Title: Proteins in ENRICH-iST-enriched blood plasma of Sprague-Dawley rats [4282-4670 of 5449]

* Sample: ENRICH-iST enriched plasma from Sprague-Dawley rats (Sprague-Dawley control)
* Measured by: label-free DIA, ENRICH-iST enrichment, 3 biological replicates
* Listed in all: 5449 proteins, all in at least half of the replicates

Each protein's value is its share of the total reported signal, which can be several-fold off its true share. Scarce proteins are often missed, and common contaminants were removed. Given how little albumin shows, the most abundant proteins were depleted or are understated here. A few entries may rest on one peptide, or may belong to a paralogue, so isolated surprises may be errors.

gene_name,abundance (ppm),seen_in
Anapc4,3.2,2/3
Rdh13,3.2,3/3
Sult1a1,3.2,3/3
Dhrs4,3.2,3/3
Sft2d3,3.2,3/3
Herc4,3.2,3/3
Ppfibp1,3.2,3/3
Plod1,3.2,3/3
Anapc5,3.1,3/3
Dpy30,3.1,3/3
Tsc22d2,3.1,3/3
Slc15a4,3.1,3/3
Atpaf1,3.1,3/3
Tarbp2,3.1,3/3
Smg7,3.1,3/3
Mkrn2,3.1,3/3
Dsc2,3.1,2/3
Rilp,3.1,3/3
Trip10,3.1,3/3
Lgals1,3.1,3/3
Maea,3.1,3/3
Cep131,3.1,3/3
Dhrs9,3.1,2/3
Hscb,3.1,3/3
Rpap1,3.1,3/3
Fpgt,3.1,3/3
Oxsm,3.1,3/3
Dusp23,3.1,3/3
Hccs,3.1,3/3
Tax1bp1,3.1,3/3
Smim7,3.1,2/3
Ddx17,3.1,3/3
Islr,3.1,3/3
A2ml1,3.1,3/3
Wdr81,3.1,3/3
Cacna1f,3.1,3/3
Cfap36,3.1,3/3
Ppih,3.1,3/3
Cyth4,3.1,3/3
Prmt3,3.1,3/3
RGD1309104,3.1,3/3
Niban2,3.1,3/3
Slc12a9,3.1,3/3
Nup54,3.1,3/3
Jtb,3.1,3/3
C13h2orf76,3.1,3/3
Rpl10a,3.1,3/3
Oard1,3.1,3/3
Nup214,3.1,3/3
Uckl1,3,3/3
Rb1cc1,3,3/3
Ghrl,3,3/3
Hyi,3,3/3
Mrps6,3,3/3
Tmub1,3,3/3
Tpk1,3,3/3
Usp7,3,3/3
Tubb2b,3,3/3
Selenof,3,3/3
Cfap70,3,3/3
Sh2d4a,3,3/3
Fig4,3,3/3
Gstm5,3,3/3
Ndufaf7,3,3/3
Rpl8,3,3/3
Fmo5,3,3/3
Aida,3,3/3
Adgrg6,3,2/3
Dpagt1,3,3/3
Prkn,3,3/3
Srcin1,3,2/3
Ube2j1,3,3/3
Cerk,3,3/3
Ncaph,3,3/3
Rnaset2-ps1,3,3/3
Bdnf,3,3/3
Slc39a6,3,3/3
Naa20,3,2/3
Usp47,3,3/3
Srpk1,3,3/3
Pi4k2b,3,3/3
Amy2,2.9,2/3
Olr1,2.9,2/3
Trappc9,2.9,3/3
Gimap5,2.9,3/3
Jup,2.9,3/3
Dennd4c,2.9,3/3
Gnptab,2.9,3/3
Bst1,2.9,3/3
Usp19,2.9,3/3
Gxylt1,2.9,3/3
ENSRNOG00000063550,2.9,3/3
Cnot2,2.9,3/3
Angptl7,2.9,3/3
Tmem109,2.9,3/3
Nat1,2.9,3/3
Ces1f,2.9,3/3
Atpaf2,2.9,3/3
Bpgm,2.9,3/3
Mfsd4b1,2.9,3/3
Rictor,2.9,3/3
Fam98b,2.9,3/3
Rbms2,2.9,3/3
Robo2,2.9,3/3
Trim35,2.9,3/3
Haus1,2.9,3/3
Gnmt,2.9,3/3
Ankib1,2.9,3/3
Osgep,2.9,3/3
Grpel1,2.9,3/3
Aaas,2.9,3/3
Pitpnm1,2.9,3/3
Sco1,2.9,3/3
Gimap9,2.9,3/3
Sipa1,2.9,3/3
Hdac5,2.9,3/3
Nppa,2.9,2/3
Npnt,2.8,2/3
Gtdc1,2.8,3/3
Sms,2.8,3/3
Arpp21,2.8,3/3
Mt-co1,2.8,2/3
Parg,2.8,2/3
Nudt3,2.8,3/3
Nudt9,2.8,3/3
RGD1564480,2.8,2/3
Cfl2,2.8,3/3
Tra2b,2.8,3/3
Apip,2.8,3/3
Eif4a3,2.8,3/3
Anapc16,2.8,3/3
Hdac4,2.8,3/3
Hsd17b8,2.8,3/3
Neurl3,2.8,2/3
AABR07028748.1,2.8,3/3
Myh6/Myh7,2.8,3/3
Khdrbs1,2.8,3/3
Cnnm3,2.8,3/3
Anapc7,2.8,3/3
Rpl18,2.8,3/3
Bmp2,2.8,3/3
Irak4,2.8,3/3
Opa3,2.8,3/3
Ranbp10,2.8,3/3
Ttc4,2.8,2/3
Ugdh,2.8,3/3
Skic2,2.8,3/3
Ggta1,2.8,3/3
Enpp5,2.8,3/3
Alcam,2.8,3/3
Rbm15,2.8,2/3
Rbmxrtl/Rbmx,2.8,3/3
Fdft1,2.8,3/3
Nf2,2.8,3/3
Wwc3,2.8,3/3
Bloc1s3,2.7,2/3
Snca,2.7,3/3
Stau2,2.7,3/3
Acot8,2.7,3/3
Gcn1,2.7,3/3
Iqsec2,2.7,3/3
Fmc1,2.7,3/3
Atg5,2.7,3/3
Smoc1,2.7,3/3
Cryzl1,2.7,3/3
Mocs3,2.7,3/3
Gsg1l,2.7,3/3
Tpst1,2.7,3/3
Rabggta,2.7,3/3
Nckap1l,2.7,3/3
Flad1,2.7,2/3
Calcrl,2.7,2/3
Pex1,2.7,3/3
Immp1l,2.7,3/3
Ncoa4,2.7,3/3
Dtnbp1,2.7,3/3
Rit1,2.7,3/3
Sh3bp5l,2.7,3/3
Aldh3b1,2.7,3/3
Rhoc,2.7,3/3
Pmel,2.7,3/3
Hnrnpc,2.7,3/3
Ipo9,2.7,3/3
Pdgfd,2.7,2/3
Sh3rf1,2.7,3/3
Dbil5,2.7,3/3
Golga1,2.7,3/3
Tmem50a,2.7,3/3
Alpi,2.7,2/3
Gpaa1,2.7,2/3
Akt1,2.7,3/3
Carm1,2.7,3/3
Megf9,2.7,2/3
Xxylt1,2.7,3/3
Mmp13,2.7,3/3
Epor,2.7,3/3
Mrpl28,2.6,3/3
Mrpl49,2.6,3/3
Grsf1,2.6,3/3
Wdr7,2.6,3/3
Pcnx3,2.6,3/3
Pla2g15,2.6,3/3
Scrib,2.6,3/3
Igf1r,2.6,3/3
Tbck,2.6,3/3
Blnk,2.6,3/3
Gsap,2.6,3/3
Ermap,2.6,2/3
S100a11,2.6,3/3
Gimap4,2.6,2/3
Trip12,2.6,3/3
Adamts3,2.6,3/3
Ccdc127,2.6,3/3
Commd5,2.6,3/3
Fcn2,2.6,3/3
Adgrl4,2.6,2/3
Ncoa7,2.6,3/3
Fut11,2.6,3/3
Pip5k1a,2.6,3/3
Vps50,2.6,3/3
Mrps16,2.6,3/3
Smug1,2.6,3/3
Trappc10,2.6,3/3
P4ha1,2.6,3/3
Fibp,2.6,3/3
Vps53,2.6,3/3
Dip2b,2.6,3/3
Il22ra2,2.6,3/3
Pex5,2.6,3/3
Fam234a,2.6,3/3
Abcc3,2.6,3/3
Ggct,2.6,3/3
Tfpi,2.6,3/3
Mrps18b,2.6,3/3
Clptm1l,2.6,3/3
Ankrd16,2.6,3/3
Nckap5l,2.6,3/3
Sephs2,2.6,3/3
Haus5,2.5,3/3
Frmd8,2.5,3/3
Dnajc21,2.5,3/3
Trim58,2.5,3/3
Cul1,2.5,3/3
Col16a1,2.5,3/3
Cela2a,2.5,3/3
Tmem63b,2.5,3/3
Nudt16l1,2.5,3/3
Timm8b,2.5,3/3
Kxd1,2.5,3/3
Smim26,2.5,3/3
Trhde,2.5,3/3
Tcf25,2.5,3/3
Edem2,2.5,3/3
Letmd1,2.5,3/3
Ncf2,2.5,3/3
Bank1,2.5,3/3
Tep1,2.5,3/3
Rnf150,2.5,2/3
Trpm7,2.5,2/3
Poldip2,2.5,3/3
Ergic2,2.5,2/3
B4galnt1,2.5,3/3
Gys1,2.5,3/3
Pklr,2.5,3/3
Psmb8,2.5,3/3
Cpne2,2.5,3/3
Lnx2,2.5,3/3
Dcn,2.5,3/3
Setdb1,2.5,2/3
Clpx,2.5,3/3
Ocrl,2.5,3/3
Sf1,2.5,3/3
Sgsm3,2.5,2/3
Ighmbp2,2.5,3/3
LOC100910259,2.5,2/3
Tjap1,2.5,3/3
Ddx42,2.5,3/3
Comtd1,2.5,3/3
Pafah1b3,2.5,3/3
Tnrc6a,2.5,3/3
Vamp2,2.5,3/3
Chmp5,2.5,3/3
Eif4ebp2,2.5,3/3
Anapc1,2.5,3/3
Yme1l1,2.5,3/3
Ces2a,2.5,3/3
Rwdd1,2.5,3/3
Vps26c,2.4,3/3
Spen,2.4,3/3
Bach1,2.4,3/3
Mon1a,2.4,3/3
Myo1f,2.4,3/3
Atp13a2,2.4,3/3
Aif1,2.4,3/3
Skic8,2.4,3/3
Trh,2.4,3/3
ENSRNOG00000067516,2.4,2/3
Cnot4,2.4,3/3
Synpo2,2.4,3/3
F8a1,2.4,3/3
Sftpb,2.4,3/3
Slc30a7,2.4,2/3
Odad2,2.4,2/3
Rnf135,2.4,3/3
Bckdhb,2.4,3/3
Plp2,2.4,3/3
Rpl36a,2.4,2/3
Erlin1,2.4,3/3
Capn8,2.4,3/3
Mapk7,2.4,3/3
Chkb,2.4,3/3
Ltn1,2.4,3/3
Tmub2,2.4,2/3
Gopc,2.4,3/3
Dmac2l,2.4,3/3
Nherf2,2.4,3/3
Cep350,2.4,3/3
Zdhhc3,2.4,2/3
Mtap,2.4,3/3
Rps6kb1,2.4,3/3
Ppp4c,2.4,3/3
Bfsp2,2.4,3/3
Clstn1,2.4,3/3
Armh3,2.4,3/3
Lyplal1,2.4,3/3
ENSRNOG00000064789,2.4,3/3
Mrc2,2.4,2/3
Ankle2,2.4,3/3
Cstf2,2.4,3/3
Txndc15,2.4,2/3
Baiap2l1,2.4,3/3
Cntnap2,2.4,2/3
Tmem134,2.4,3/3
Dhx36,2.4,2/3
Pex26,2.4,3/3
Khnyn,2.4,3/3
Trim21,2.4,3/3
Ppox,2.4,3/3
Tbc1d20,2.4,3/3
Commd1,2.3,3/3
Mafg,2.3,3/3
Lztfl1,2.3,3/3
Vegfd,2.3,3/3
Btbd9,2.3,3/3
Acot13,2.3,3/3
Gnpda2,2.3,3/3
Mlst8,2.3,3/3
Hddc3,2.3,3/3
Gaa,2.3,3/3
Usp32,2.3,2/3
Mrpl40,2.3,3/3
Ppp1r16b,2.3,3/3
Wdr47,2.3,2/3
Mctp1,2.3,3/3
Tubb4a,2.3,3/3
Stx3,2.3,3/3
Mapk9,2.3,3/3
Casd1,2.3,3/3
N4bp1,2.3,3/3
Pik3r3,2.3,3/3
Glt8d1,2.3,3/3
Prkx,2.3,3/3
Abcf3,2.3,3/3
Nfxl1,2.3,3/3
Amz2,2.3,3/3
Elp1,2.3,3/3
Gdf2,2.3,3/3
Cdc16,2.3,3/3
Hspa12a,2.3,3/3
Col4a2,2.3,3/3
Sarnp,2.3,2/3
Fech,2.2,3/3
Rpa1,2.2,3/3
Hebp2,2.2,3/3
Dph7,2.2,3/3
Thnsl1,2.2,3/3
Ptgfrn,2.2,3/3
Stap1,2.2,3/3
Mgat4b,2.2,3/3
Igsf5,2.2,3/3
Tnfrsf21,2.2,3/3
Nudt2,2.2,3/3
Mybpc2,2.2,2/3
Pth1r,2.2,3/3
Ptges2,2.2,3/3
Supv3l1,2.2,3/3
Casp2,2.2,3/3
Acbd4,2.2,3/3
Rasgrp3,2.2,3/3